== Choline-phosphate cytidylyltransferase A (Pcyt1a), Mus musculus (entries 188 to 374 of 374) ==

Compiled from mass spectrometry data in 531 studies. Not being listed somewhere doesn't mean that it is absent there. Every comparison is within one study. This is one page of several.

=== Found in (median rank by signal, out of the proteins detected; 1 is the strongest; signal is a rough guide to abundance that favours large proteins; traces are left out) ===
- thymus — rank 3100 of 7800 (3 studies, 2100 to 3200)
- ileum — rank 2800 of 6100 (1 study)
- cardiac outflow tract — rank 2800 of 6200 (1 study)
- epididymal white adipose tissue — rank 2700 of 5500 (4 studies, 2400 to 4200)
- spinal cord — rank 2100 of 3500 (3 studies, 2000 to 3300)
- corpus callosum — rank 2600 of 5100 (2 studies, 2500 to 2700)
- splenic red pulp macrophages — rank 2900 of 6400 (1 study)
- MII oocytes — rank 2700 of 5200 (2 studies, 2500 to 2800)
- colon (Mus musculus with Citrobacter rodentium) — rank 2500 of 4700 (1 study)
- BMA3.1A7 cells — rank 2800 of 5500 (1 study)
- late 1-cell embryo — rank 2700 of 5200 (2 studies, 2600 to 2800)
- Paneth cells (Mus musculus with Salmonella enterica) — rank 2500 of 4600 (1 study)
- mIMCD-3 cells — rank 2700 of 5100 (2 studies, 2600 to 2700)
- kidney medullary cells — rank 2400 of 4200 (1 study)
- blastocyst — rank 2500 of 4400 (3 studies, 1700 to 2800)
- back skin — rank 2300 of 3600 (1 study)
- distal colon — rank 2900 of 6000 (1 study)
- pluripotent stem cells — rank 3200 of 7000 (1 study)
- Paneth cells — rank 2600 of 4600 (1 study)
- cerebral cortex — rank 3100 of 6700 (6 studies, 2100 to 3900)
- alveolar macrophages — rank 2400 of 4000 (1 study)
- dentate gyrus granule cell layer — rank 2400 of 3700 (1 study)
- pancreas — rank 3400 of 7400 (2 studies, 3300 to 3400)
- brain — rank 3000 of 6000 (19 studies, middle half 2700 to 3900)
- brainstem — rank 2800 of 5000 (2 studies, 2100 to 3500)
- sublingual gland — rank 2500 of 3900 (1 study)
- lymph node T cells — rank 3300 of 7000 (1 study)
- CD4+ T cells — rank 3400 of 7100 (5 studies, 3100 to 4500)
- neuroblastoma tumor — rank 3700 of 8200 (2 studies, 3300 to 4100)
- LLC cells — rank 3000 of 5500 (1 study)
- embryonic stem cells — rank 2900 of 5000 (13 studies, middle half 2600 to 3100)
- peritoneal exudate cells — rank 2900 of 4700 (1 study)
- hypothalamus — rank 3300 of 6000 (3 studies, 2600 to 3400)
- sperm — rank 2900 of 4600 (2 studies, 2600 to 3100)
- primary neurons — rank 4100 of 9200 (1 study)
- immortalized macrophages — rank 3000 of 4900 (1 study)
- skin fibroblasts — rank 3200 of 5400 (1 study)
- B cells — rank 3600 of 7000 (2 studies, 3100 to 4100)
- activated CD4+ T cells — rank 3000 of 4600 (2 studies)
- head — rank 3300 of 5800 (1 study)
- prefrontal cortex — rank 3500 of 6400 (1 study)
- Hepa 1-6 cells — rank 3900 of 7800 (1 study)
- striatum — rank 3900 of 7800 (3 studies, 2300 to 4800)
- MutuDC cells — rank 3600 of 6400 (1 study)
- natural killer cells — rank 3000 of 4600 (2 studies, 2800 to 3300)
- nucleus accumbens — rank 3300 of 5400 (1 study)
- hippocampal graft (Homo sapiens with Mus musculus) — rank 4000 of 7600 (1 study)
- primary myoblasts — rank 3500 of 6000 (1 study)
- embryo head — rank 4000 of 7400 (1 study)
- cytotoxic T cells — rank 3900 of 6800 (3 studies, 3900 to 4200)
- activated B cells — rank 4200 of 7800 (2 studies, 3900 to 4500)
- Th2 cells — rank 4100 of 7200 (2 studies, 3700 to 4400)
- lung adenocarcinoma cells — rank 3600 of 5500 (1 study)
- gastruloids — rank 3400 of 5000 (1 study)
- spleen B cells — rank 3800 of 5900 (2 studies, 3500 to 4000)
- thalamus — rank 4700 of 8800 (1 study)
- T cells — rank 4200 of 6800 (2 studies, 4100 to 4200)
- J774A.1 cells — rank 3900 of 5900 (1 study)
- embryo — rank 3900 of 5700 (1 study)
- bone marrow inflammatory monocytes — rank 4300 of 6700 (1 study)

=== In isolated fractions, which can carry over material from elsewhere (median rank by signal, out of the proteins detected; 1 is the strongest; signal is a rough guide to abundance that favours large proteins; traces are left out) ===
- liver, nucleus — rank 330 of 2800 (1 study)
- bone marrow neutrophils, neutrophil extracellular traps — rank 460 of 4600 (1 study)
- intestine, integral membranes — rank 320 of 1900 (1 study)
- kidney, nuclear extract — rank 740 of 7200 (1 study)
- liver, pericentric heterochromatin — rank 420 of 2100 (1 study)
- liver, nuclear extract — rank 740 of 6500 (1 study)
- heart left ventricle, soluble fraction — rank 750 of 5500 (1 study)
- bone marrow neutrophils, neutrophil extracellular traps (Mus musculus with SFTS virus) — rank 700 of 4200 (1 study)
- bone marrow, cytoplasm — rank 1100 of 7300 (1 study)
- lung, nuclear extract — rank 1100 of 7400 (1 study)
- brain microvessels, microvascular fragments — rank 1400 of 9100 (1 study)
- heart, membranes — rank 1000 of 4900 (1 study)
- liver, post-nuclear supernatant — rank 1100 of 3800 (1 study)
- embryonic stem cells, chromatin — rank 1800 of 7900 (1 study)
- brain endothelial cells, extracellular vesicles — rank 1400 of 4900 (1 study)
- small intestinal epithelial cells, cytosol — rank 1500 of 4900 (1 study)
- gonadal white adipocytes, culture medium — rank 1800 of 6900 (1 study)
- C2C12 cells, cytoplasm — rank 1900 of 6900 (1 study)
- liver, cytoplasm — rank 2000 of 6600 (1 study)
- bone marrow, membranes — rank 2300 of 8900 (1 study)

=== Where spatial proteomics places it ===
- cytoplasm — liver

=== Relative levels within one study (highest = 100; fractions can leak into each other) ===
- kidney 100, liver 55, brain 39
- lung 100, kidney 54, thymus 35, spleen 21
- morula 100, blastocyst 88, 8-cell embryo 86, 4-cell embryo 78, down to late 1-cell embryo 40
- liver pericentric heterochromatin 100, liver nucleus 86, brain pericentric heterochromatin 5, brain nucleus 5
- liver 100, kidney 88, brain 38
- bone marrow 100, spleen 92, lung 80, heart 80, down to brain 31
- paw skin 100, sciatic nerve 46, dorsal root ganglion 45, dorsal spinal cord 32
- fractions of neural stem cells: cytosol 100, whole 69, nucleus 18

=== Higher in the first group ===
- B cells purified from lymph nodes of adult C57BL/6 mice; anti-IgM (40 h) vs naive: 2x (n=3)
- B cells purified from lymph nodes of adult C57BL/6 mice; anti-IgM + anti-CD40 (40 h) vs naive: 1.8x (n=3)
- mouse Ba/F3 cells expressing FLT3-ITD with the insertion in the juxtamembrane domain; quizartinib (24 h) vs untreated: 2x (n=4)
- blastocysts from C57BL/6J female x PWK/PhJ male mice, cultured in vitro from 8-cell embryos vs full-grown oocytes of C57BL/6J female mice; blastocyst vs full-grown oocyte: quantified only in Blastocyst (n=2)
- epididymal visceral white adipose tissue of mice; 4 weeks high-fat diet then 4 weeks chow vs 8 weeks regular chow: 3.6x (n=5)
- neutrophils differentiated from mouse Hoxb8 cells for 4 days vs mouse Hoxb8 cell-derived progenitors, before differentiation; day 4 neutrophils vs day 0 progenitors, control cells: 3x (n=3)
- mini-gut organoids grown from mouse Lgr5+ intestinal stem cells in Matrigel; differentiated enterocyte-like state (Wnt inhibition with IWP-2) vs crypt-like state (Wnt stimulation with CHIR99021): 2.4x (n=3)
- mini-gut organoids grown in Matrigel from mouse Lgr5+ intestinal stem cells; differentiated (Wnt inhibition, IWP-2) vs crypt-like (Wnt stimulation, CHIR99021): 2.4x (n=3)
- small intestinal organoids from VillinCreER T2 Cdk8 flox/flox Cdk19 knockout mice; 4-OHT-induced Cdk8 deletion (Cdk8/19 knockout) vs ethanol vehicle: 1.6x (n=3)
- mouse kidney medullary (KM) cells; ethanol vs untreated, in wild-type cells: 1.8x (n=3)
- mouse oocytes and preimplantation embryos; late 2-cell embryo vs late 1-cell embryo: 1.5x (n=3)
- liver of mice; CDAHFD vs regular chow: 2x (n=6)
- cultured primary mouse mast cells; IgE and IL-33 vs untreated: 1.5x (n=4)
- cultured primary mouse mast cells; IL-4 and IL-33 vs untreated: 1.8x (n=4)
- cultured primary mouse mast cells; IgE, IL-4 and IL-33 vs untreated: 1.5x (n=4)
- mouse NIH-3T3 fibroblasts; valinomycin vs vehicle: quantified only in Valinomycin (n=3)
- oocytes isolated from mouse ovaries; postnatal day 15 vs day 10: 3.4x (n=6)

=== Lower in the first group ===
- splenic CD23+ B cells from mice, purified and stimulated in vitro; TLR9 ligand added vs none, in wild-type B cells stimulated with anti-IgM and anti-CD40: 1.3x (n=4)
- splenic CD23+ B cells from mice, purified and stimulated in vitro; TLR9 ligand added vs none, in Rock1 knockout B cells stimulated with anti-IgM and anti-CD40: 1.5x (n=4)
- CD8 T cells sorted from lymph nodes of P14 TCR-transgenic mice after in vitro peptide stimulation; PD184352 (2 uM) vs no inhibitor, both GP33-stimulated for 24 h: 1.7x (n=3)
- EpCAM+ colonic epithelial cells sorted from distal colon of C57BL/6 mice; wild-type C. rodentium-attached cells (6 dpi) vs uninfected: 1.7x (n=3)
- EpCAM+ colonic epithelial cells sorted from distal colon of C57BL/6 mice; CRM12 C. rodentium-attached cells (6 dpi) vs uninfected: 1.5x (n=3)
- mouse embryonic fibroblasts and early iPSC colonies during reprogramming with Yamanaka factors; CYLD-deficient vs wild-type, day 4 of reprogramming: 1.6x (n=3)
- mouse embryonic stem cells (E14TG2a) differentiated towards epiblast-like cells; 72 h of epiblast-like cell induction vs untreated: 1.6x (n=4)
- mouse E14Tg2a embryonic stem cells; serum/LIF steady state vs 2iL ground state: 1.5x (n=3)
- immortalized mouse macrophages with CRISPR MARCKS knockout; LPS (6 h) vs untreated, in MARCKS knockout cells: 1.8x (n=3)
- immortalized mouse macrophages with CRISPR MARCKS knockout; LPS (24 h) vs untreated, in MARCKS knockout cells: 1.8x (n=3)
- leukemia stem cell-enriched GFP+Kit+ bone marrow cells from mice transplanted with LSK cells transduced with an oncogene; AML1-ETO-driven vs MLL-AF9-driven leukemia: 2.6x (n=4)
- oocytes isolated from mouse ovaries; postnatal day 5 vs day 2: 3.5x (n=6)
- spleen of C57BL/6J mice; 4 weeks vs 1 week of age: 2x (n=10)
- spleen of C57BL/6J mice; 8 weeks vs 4 weeks of age: 1.7x (n=10)
- tears of adult male mice; corneal abrasion (18 h) vs basal, in Pax6+/- mutant mice: 1.8x (n=5)

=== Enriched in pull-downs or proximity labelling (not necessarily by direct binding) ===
- anti-HA pull-downs from mouse B3 pre-B cells; HA-IKZF1 wild-type pull-down vs control cells pull-down: 13x (n=3)
- streptavidin pull-downs of EdU-labelled DNA-bound proteins from murine polyomavirus-infected C57 mouse embryonic fibroblasts; EdU pulse-chase (2 h) vs DMSO control with 2 h chase: 5.2x (n=5)

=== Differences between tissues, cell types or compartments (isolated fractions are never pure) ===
- Mus musculus; isolated brain endothelial cells vs full brain tissue: 3.3x higher (n=4)
- Mus musculus; distal vs proximal colon epithelium: 1.7x lower (n=4)
- Mus musculus; kidney vs brain: 2.5x higher (n=2)
- Mus musculus; kidney vs brain: 2.2x higher (n=2)
- Mus musculus nuclear extract; kidney vs liver, ZT7: 1.5x lower (n=3)
- Mus musculus; Lgr5-high cells vs Lgr5-low cells: 1.8x lower (n=12)
- Mus musculus; liver vs brain: 2.6x higher (n=2)
- Mus musculus nuclear extract; lung vs liver, ZT7: 2.2x lower (n=3)
- mouse neural stem cells; nucleus vs whole cell input: 3.9x lower (n=4)
- mouse neural stem cells; nucleus vs cytosol: 5.4x lower (n=4)
- Mus musculus; pDC vs cDC1: 3.4x higher (n=4)
- Mus musculus; pDC vs cDC2: 1.7x higher (n=4)
- Mus musculus; podocytes vs endothelial cells: 1.6x lower (n=5)
- Mus musculus; outer nuclear layer vs photoreceptor segments, in control mice: 1.8x higher (n=6)

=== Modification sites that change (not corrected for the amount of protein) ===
- S233 phosphorylation (P49586): ULK1/ULK2 double knockout mouse embryonic fibroblasts; HBSS starvation (1 h) vs fed DMEM, in ULK1-re-expressing cells: 1.6x lower (n=5)
- S233 phosphorylation (P49586): mouse NIH3T3 cell clones stably expressing human Erk1; day 3 vs day 1 after plating, wild-type Erk1: 3.3x lower (n=3)
- S315 phosphorylation (P49586): mouse 3T3-L1 adipocytes differentiated in culture; LY2090314 (100 nM, 20 min) vs DMSO: 1.8x lower (n=4)
- S315 phosphorylation (P49586): mouse 3T3-L1 adipocytes differentiated in culture; dexamethasone vs untreated, both insulin-stimulated: 2x lower (n=4)
- S315 phosphorylation (P49586): mouse 3T3-L1 adipocytes differentiated in culture; dexamethasone vs untreated, both unstimulated: 2.1x lower (n=4)
- S315 phosphorylation (P49586): mouse Ba/F3 pro-B cells expressing JAK2 V617F; Ybx1 shRNA knockdown vs non-targeting shRNA: 2.1x higher (n=4)
- S315 phosphorylation (P49586): mouse Ba/F3 cells expressing FLT3-ITD with the insertion in the juxtamembrane domain; quizartinib (24 h) vs untreated: 2.1x higher (n=4)
- S315 and/or S319 phosphorylation (P49586): quiescent primary lung fibroblasts from mice, grown to confluence in culture; 32 °C vs 37 °C, both in 350 mOsm/l medium: 1.7x higher (n=2)
- S319 phosphorylation (P49586): mouse 3T3-L1 adipocytes differentiated in culture; dexamethasone vs untreated, both insulin-stimulated: 2.1x lower (n=4)
- S319 phosphorylation (P49586): mouse 3T3-L1 adipocytes differentiated in culture; dexamethasone vs untreated, both unstimulated: 2.2x lower (n=4)
- S319 phosphorylation (P49586): mouse NIH3T3 cell clones stably expressing human Erk1; day 3 vs day 1 after plating, Erk1 R84H: 2.2x higher (n=3)
- S319 phosphorylation (P49586): mouse NIH3T3 cell clones stably expressing human Erk1; day 3 vs day 1 after plating, Erk1 R84S: 4.1x higher (n=3)
- S321 phosphorylation (P49586): mouse Ba/F3 pro-B cells expressing JAK2; JAK2 V617F vs wild-type JAK2, both untreated: 2.9x lower (n=4)
- S321 phosphorylation (P49586): mouse Ba/F3 pro-B cells expressing JAK2; EPO vs untreated, wild-type JAK2: quantified only in WT untreated (n=4)
- S322 phosphorylation (P49586): mouse Ba/F3 pro-B cells expressing JAK2 V617F; MEK inhibitor vs DMSO: quantified only in MEK inhibitor (n=4)
- S323 phosphorylation (P49586): mouse 3T3-L1 adipocytes differentiated in culture; dexamethasone vs untreated, both insulin-stimulated: 2.5x lower (n=4)
- S323 phosphorylation (P49586): mouse 3T3-L1 adipocytes differentiated in culture; dexamethasone vs untreated, both unstimulated: 2.2x lower (n=4)
- S323 phosphorylation (P49586): hippocampus of adult male C57BL/6N mice; pilocarpine-induced status epilepticus vs mock treatment, both 4 h after, diazepam given to both: 1.4x higher (n=4)
- S323 phosphorylation (P49586): quiescent primary lung fibroblasts from mice, grown to confluence in culture; 32 °C vs 37 °C, both in 350 mOsm/l medium: 1.3x higher (n=2)
- S329 phosphorylation (P49586): mouse 3T3-L1 adipocytes differentiated in culture; dexamethasone vs untreated, both unstimulated: 2.2x lower (n=4)
- S329 phosphorylation (P49586): mouse Ba/F3 pro-B cells expressing JAK2; JAK2 V617F vs wild-type JAK2, both untreated: 1.6x lower (n=4)
- S329 phosphorylation (P49586): mouse Ba/F3 cells expressing FLT3-ITD with the insertion in the juxtamembrane domain; quizartinib (24 h) vs untreated: 1.9x higher (n=4)
- S329 phosphorylation (P49586): mouse NIH3T3 cell clones stably expressing human Erk1; day 3 vs day 1 after plating, Erk1 R84H: 2.8x higher (n=3)
- S331 phosphorylation (P49586): mouse 3T3-L1 adipocytes differentiated in culture; dexamethasone vs untreated, both unstimulated: 2.3x lower (n=4)
- S331 phosphorylation (P49586): mouse Ba/F3 pro-B cells expressing JAK2; EPO vs untreated, wild-type JAK2: 1.6x higher (n=4)
- S331 phosphorylation (P49586): mouse Ba/F3 pro-B cells expressing JAK2; ruxolitinib and EPO vs EPO alone, wild-type JAK2: 1.6x lower (n=4)
- S331 phosphorylation (P49586): mouse Ba/F3 pro-B cells expressing JAK2 V617F; Ybx1 shRNA knockdown vs non-targeting shRNA: 1.7x lower (n=4)
- S331 phosphorylation (P49586): mouse Ba/F3 cells expressing FLT3-ITD with the insertion in the juxtamembrane domain; quizartinib (24 h) vs untreated: 2.6x higher (n=4)
- S331 phosphorylation (P49586): mouse NIH3T3 cell clones stably expressing human Erk1; day 3 vs day 1 after plating, wild-type Erk1: 2x higher (n=3)
- S331 phosphorylation (P49586): mouse NIH3T3 cell clones stably expressing human Erk1; day 3 vs day 1 after plating, Erk1 R84H: 2.1x higher (n=3)
- S331 phosphorylation (P49586): mouse NMuMG mammary epithelial cells stably expressing the indicated construct; Fgfr2 lacking exon 18 overexpression vs GFP: 2.3x lower (n=4)
- S331 phosphorylation (P49586): mouse NMuMG mammary epithelial cells stably expressing the indicated construct; Fgfr2 lacking exon 18 vs full-length Fgfr2: 1.9x lower (n=4)
- S343 phosphorylation (P49586): mouse Ba/F3 cells expressing FLT3-ITD with the insertion in the tyrosine kinase domain; quizartinib (24 h) vs untreated: 3.5x higher (n=4)
- S343 phosphorylation (P49586): mouse embryonic fibroblast lysate immobilized on beads, on-bead in vitro kinase assay; wild-type ULK1 vs kinase-dead ULK1: 6x lower (n=3)
- S343 phosphorylation (P49586): mouse NMuMG mammary epithelial cells stably expressing the indicated construct; Fgfr2 lacking exon 18 vs full-length Fgfr2: 8.3x lower (n=4)
- S343 and/or S347 phosphorylation (P49586): mouse 3T3-L1 adipocytes differentiated in culture; dexamethasone vs untreated, both insulin-stimulated: 3.1x lower (n=4)
- S343 and/or S347 phosphorylation (P49586): mouse 3T3-L1 adipocytes differentiated in culture; dexamethasone vs untreated, both unstimulated: 3.3x lower (n=4)
- S346 phosphorylation (P49586): Erk1-knockout, Erk2-null mouse embryonic stem cells expressing analogue-sensitive Erk2 Q103A and inducible cRAF-ErT2; 4OHT induction of cRAF-ErT2 (2 h) vs non-induced, both with DMSO: 1.4x lower (n=3)
- S347 phosphorylation (P49586): mouse Ba/F3 pro-B cells expressing JAK2; ruxolitinib and EPO vs EPO alone, wild-type JAK2: 1.6x higher (n=4)
- S347 phosphorylation (P49586): mouse Ba/F3 cells expressing FLT3-ITD with the insertion in the juxtamembrane domain; quizartinib (24 h) vs untreated: 1.8x higher (n=4)
- S347 phosphorylation (P49586): hippocampus of adult male C57BL/6N mice; pilocarpine-induced status epilepticus vs mock treatment, both 4 h after, diazepam given to both: 1.3x higher (n=4)
- S347 phosphorylation (P49586): mouse NMuMG mammary epithelial cells stably expressing the indicated construct; Fgfr2 lacking exon 18 overexpression vs GFP: 1.5x lower (n=4)
- S347 phosphorylation (P49586): mouse NMuMG mammary epithelial cells stably expressing the indicated construct; Fgfr2 lacking exon 18 vs full-length Fgfr2: 1.5x lower (n=4)
- S350 phosphorylation (P49586): mouse Ba/F3 pro-B cells expressing JAK2; EPO vs untreated, wild-type JAK2: 1.6x lower (n=4)
- S350 phosphorylation (P49586): mouse Ba/F3 pro-B cells expressing JAK2; ruxolitinib and EPO vs EPO alone, wild-type JAK2: 2.1x higher (n=4)
- S362 phosphorylation (P49586): mouse Ba/F3 cells expressing FLT3-ITD with the insertion in the juxtamembrane domain; quizartinib (24 h) vs untreated: 2.3x higher (n=4)
- S362 phosphorylation (P49586): hearts of 15-week-old male FVB mice; ErbB2 knock-in with ERRα knockout vs wild type: quantified only in KI:KO (n=5)
- T325 phosphorylation (P49586): mouse Ba/F3 pro-B cells expressing JAK2; ruxolitinib and EPO vs EPO alone, wild-type JAK2: 2.3x lower (n=4)
- T325 and/or S331 phosphorylation (P49586): quiescent primary lung fibroblasts from mice, grown to confluence in culture; 450 mOsm/l medium vs 350 mOsm/l control, both at 37 °C: 1.5x higher (n=2)
- T342 phosphorylation (P49586): quiescent primary lung fibroblasts from mice, grown to confluence in culture; 32 °C vs 37 °C, both in 350 mOsm/l medium: 1.4x higher (n=2)